fibrinogen beta chain precursor (NP_001231042.1) in Sus scrofa

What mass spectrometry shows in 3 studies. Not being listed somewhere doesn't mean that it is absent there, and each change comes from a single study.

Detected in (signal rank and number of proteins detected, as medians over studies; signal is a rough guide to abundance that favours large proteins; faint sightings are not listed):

• maxillary alveolar bone; rank 32 of 430 (1 study)
• mandibular alveolar bone; rank 31 of 400 (1 study)
• skeletal muscle; rank 240 of 1800 (2 studies, 200 to 270)
• skeletal muscle (thigh); rank 240 of 1700 (1 study)
• heart; rank 210 of 1300 (2 studies, 180 to 240)
• skeletal muscle (upper arm); rank 250 of 1600 (1 study)
• triceps brachii muscle; rank 220 of 950 (1 study)
• biceps femoris muscle; rank 280 of 910 (1 study)